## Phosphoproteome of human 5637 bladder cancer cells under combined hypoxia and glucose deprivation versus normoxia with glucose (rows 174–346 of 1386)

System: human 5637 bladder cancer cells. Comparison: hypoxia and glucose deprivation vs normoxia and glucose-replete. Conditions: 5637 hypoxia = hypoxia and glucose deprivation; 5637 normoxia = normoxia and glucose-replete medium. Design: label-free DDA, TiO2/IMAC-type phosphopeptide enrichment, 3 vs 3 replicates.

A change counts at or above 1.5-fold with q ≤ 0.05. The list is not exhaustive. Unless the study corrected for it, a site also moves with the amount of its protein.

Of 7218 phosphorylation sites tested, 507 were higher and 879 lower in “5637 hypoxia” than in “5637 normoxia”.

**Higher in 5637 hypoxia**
- GLRX3 S117 [O76003] — 4.4x
- SARG S131 [Q9BW04] — 4.4x
- SLC4A7 S407 [Q9Y6M7] — 4.4x
- ERBIN S1286 [Q96RT1] — 4.3x
- CD2AP S582 [Q9Y5K6] — 4.3x
- KRT7 S6 [P08729] — 4.2x
- ESYT2 S738 [A0FGR8] — 4.2x
- AHNAK S5448 [Q09666] — 4.2x
- RBM10 S60 [P98175] — 4.1x
- AHNAK T4564 [Q09666] — 4x
- HCFC1 S6 [P51610] — 4x
- AHNAK T4766 [Q09666] — 3.9x
- MAP7 S202 [Q14244] — 3.9x
- IRS2 S1149 [Q9Y4H2] — 3.9x
- VPS50 S15 [Q96JG6] — 3.9x
- PRAG1 S878 [Q86YV5] — 3.9x
- SPTBN1 T2187 [Q01082] — 3.9x
- PRAG1 S696 [Q86YV5] — 3.8x
- SLK S779 [Q9H2G2] — 3.8x
- BCAS3 S480 [Q9H6U6] — 3.7x
- MFF S155 [Q9GZY8] — 3.7x
- SCRIB S35 [Q14160] — 3.7x
- ASAP1 S839 [Q9ULH1] — 3.7x
- PLEC T4632 [Q15149] — 3.7x
- PLEKHA5 S885 [Q9HAU0] — 3.6x
- IRS2 S915 [Q9Y4H2] — 3.6x
- ERRFI1 S326 [Q9UJM3] — 3.6x
- STK10 S454 [O94804] — 3.6x
- HMOX1 S229 [P09601] — 3.6x
- SUCO S1226 [Q9UBS9] — 3.6x
- EIF2S2 S105 [P20042] — 3.6x
- SRSF2 S221 [Q01130] — 3.6x
- CCDC88A S1717 [Q3V6T2] — 3.6x
- ERBIN S1133 [Q96RT1] — 3.5x
- NUP35 S259 [Q8NFH5] — 3.5x
- JUN S243 [P05412] — 3.5x
- TRIM28 T541 [Q13263] — 3.5x
- REPS1 S174 [Q96D71] — 3.5x
- CPSF1 S766 [Q10570] — 3.5x
- ARHGAP29 S1019 [Q52LW3] — 3.5x
- PHACTR4 S464 [Q8IZ21] — 3.4x
- ZDHHC5 S296 [Q9C0B5] — 3.4x
- SLC20A1 S288 [Q8WUM9] — 3.3x
- SRSF2 S220 [Q01130] — 3.3x
- BCR S1264 [P11274] — 3.3x
- RICTOR S1385 [Q6R327] — 3.3x
- MAP1B S1438 [P46821] — 3.3x
- MAP7 S183 [Q14244] — 3.3x
- C6orf132 T297 [Q5T0Z8] — 3.3x
- PTPN14 S432 [Q15678] — 3.3x
- FLNA S2158 [P21333] — 3.3x
- BCAR3 S338 [O75815] — 3.3x
- PROSER2 T45 [Q86WR7] — 3.3x
- LMNA S301 [P02545] — 3.3x
- VAPB S158 [O95292] — 3.3x
- SRRM2 S322 [Q9UQ35] — 3.3x
- DNM1L S529 [O00429] — 3.2x

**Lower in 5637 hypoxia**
- KIF14 S1200 [Q15058] — 4x
- NCL T121 [P19338] — 4x
- ITGB4 S1521 [P16144] — 4x
- TNKS1BP1 S297 [Q9C0C2] — 4x
- MTMR14 S530 [Q8NCE2] — 4x
- MTCL2 S1255 [O94964] — 4x
- MTA1 T564 [Q13330] — 4x
- HBS1L S67 [Q9Y450] — 4x
- MAP4K4 S805 [O95819] — 3.9x
- LMO7 T1048 [Q8WWI1] — 3.9x
- SON S1769 [P18583] — 3.9x
- PLEKHA7 S903 [Q6IQ23] — 3.9x
- CENPF S3023 [P49454] — 3.9x
- ZFAND3 T112 [Q9H8U3] — 3.9x
- CCDC86 S58 [Q9H6F5] — 3.8x
- LRRFIP1 S16 [Q32MZ4] — 3.8x
- DSP S2209 [P15924] — 3.8x
- LARP1 T376 [Q6PKG0] — 3.8x
- NUMA1 T2000 [Q14980] — 3.8x
- PSIP1 T141 [O75475] — 3.8x
- MAP3K5 S1033 [Q99683] — 3.8x
- EIF4B S445 [P23588] — 3.8x
- NCBP1 S22 [Q09161] — 3.7x
- TCOF1 T1358 [Q13428] — 3.7x
- FLNA S1084 [P21333] — 3.7x
- PHLDA2 S144 [Q53GA4] — 3.7x
- OSBPL8 S68 [Q9BZF1] — 3.7x
- GIT1 S592 [Q9Y2X7] — 3.7x
- RPL12 S38 [P30050] — 3.7x
- BCL9L T936 [Q86UU0] — 3.7x
- LAD1 S123 [O00515] — 3.6x
- MPRIP S619 [Q6WCQ1] — 3.6x
- ZRANB2 S181 [O95218] — 3.6x
- KPNA2 S62 [P52292] — 3.6x
- DYNC1LI1 S421 [Q9Y6G9] — 3.6x
- EIF4A3 S12 [P38919] — 3.6x
- PJA1 S70 [Q8NG27] — 3.6x
- LSR S467 [Q86X29] — 3.6x
- RTN4 S7 [Q9NQC3] — 3.6x
- PBXIP1 S43 [Q96AQ6] — 3.6x
- WIZ S996 [O95785] — 3.6x
- EHBP1 S1058 [Q8NDI1] — 3.6x
- RSF1 S397 [Q96T23] — 3.6x
- ELAVL1 S202 [Q15717] — 3.6x
- ORC6 T195 [Q9Y5N6] — 3.5x
- CCDC86 S80 [Q9H6F5] — 3.5x
- ZFPM1 S901 [Q8IX07] — 3.5x
- EIF4EBP2 T70 [Q13542] — 3.5x
- LARP1 S766 [Q6PKG0] — 3.5x
- NUP98 S839 [P52948] — 3.5x
- SARG S519 [Q9BW04] — 3.5x
- FOXO3/FOXO3B S43 [O43524] — 3.5x
- PTK2 S29 [Q05397] — 3.4x
- BCL9L T957 [Q86UU0] — 3.4x
- ARHGEF26 S80 [Q96DR7] — 3.4x
- CDC5L T438 [Q99459] — 3.4x
- UFD1 S247 [Q92890] — 3.4x
- BCL11A S625 [Q9H165] — 3.4x

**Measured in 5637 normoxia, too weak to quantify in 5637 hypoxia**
- SOX13 S310 [Q9UN79] — 3/3 replicates
- KMT2A S3036 [Q03164] — 3/3 replicates
- SARG S385 [Q9BW04] — 3/3 replicates
- NUFIP2 T571 [Q7Z417] — 3/3 replicates
- CCDC86 T65 [Q9H6F5] — 3/3 replicates
- CEP95 S419 and/or S422 [Q96GE4] — 3/3 replicates
- GPBP1 S381 [Q86WP2] — 3/3 replicates
- MAP3K6 S957 [O95382] — 3/3 replicates
- LPCAT2 S530 [Q7L5N7] — 3/3 replicates
- ESYT2 S693 [A0FGR8] — 3/3 replicates
- PDCD4 S76 [Q53EL6] — 3/3 replicates
- GRB7 S361 [Q14451] — 3/3 replicates
- EYA3 T269 [Q99504] — 3/3 replicates
- FBRSL1 T1010 [Q9HCM7] — 3/3 replicates
- CTR9 S970 [Q6PD62] — 3/3 replicates
- ZNF217 S662 [O75362] — 3/3 replicates
- TPR S2048 [P12270] — 3/3 replicates
- WIZ S1134 [O95785] — 3/3 replicates
- NIFK S230 [Q9BYG3] — 3/3 replicates
- LAD1 S121 [O00515] — 3/3 replicates
- DNAJA1 S335 [P31689] — 3/3 replicates
- SPAG9 S329 [O60271] — 3/3 replicates
- SHKBP1 S649 [Q8TBC3] — 3/3 replicates
- AHNAK S41 [Q09666] — 3/3 replicates
- MAF1 S75 [Q9H063] — 3/3 replicates
- OCIAD1 S108 [Q9NX40] — 3/3 replicates
- SHKBP1 S647 [Q8TBC3] — 3/3 replicates
- PTPRU S863 [Q92729] — 3/3 replicates
- CDC42EP4 S295 [Q9H3Q1] — 3/3 replicates
- RFX7 S1178 [Q2KHR2] — 3/3 replicates
- ESYT2 S743 [A0FGR8] — 3/3 replicates
- OSBPL9 S324 [Q96SU4] — 3/3 replicates
- MARK2 S569 [Q7KZI7] — 3/3 replicates
- CLSPN S1156 [Q9HAW4] — 3/3 replicates
- CEP170 T1259 [Q5SW79] — 3/3 replicates
- TTYH3 S496 [Q9C0H2] — 3/3 replicates
- ZNF687 S433 [Q8N1G0] — 3/3 replicates
- ZNF516 S116 [Q92618] — 3/3 replicates
- SEMA4B S818 [Q9NPR2] — 3/3 replicates
- IRF2BP2 S457 [Q7Z5L9] — 3/3 replicates
- FBRSL1 S937 [Q9HCM7] — 3/3 replicates
- SH3PXD2B S770 [A1X283] — 3/3 replicates
- FAM50B/FAM50A S151 [Q9Y247] — 3/3 replicates
- IKZF3 S378 [Q9UKT9] — 3/3 replicates
- ZFP36L2 S73 [P47974] — 3/3 replicates
- KPNA2 T9 [P52292] — 3/3 replicates
- WDR43 S431 [Q15061] — 3/3 replicates
- POLA2 T127 [Q14181] — 3/3 replicates
- MKI67 T1801 [P46013] — 3/3 replicates
- NR2F6 S40 [P10588] — 3/3 replicates
- SHB Y246 [Q15464] — 3/3 replicates
- ESYT2 S691 [A0FGR8] — 3/3 replicates
- SENP3 S181 [Q9H4L4] — 3/3 replicates
- PIMREG S16 [Q9BSJ6] — 3/3 replicates
- PTPN23 S1123 [Q9H3S7] — 3/3 replicates
- COL17A1 S314 [Q9UMD9] — 3/3 replicates
- PRR11 S307 [Q96HE9] — 3/3 replicates
- ZNF703 S252 [Q9H7S9] — 3/3 replicates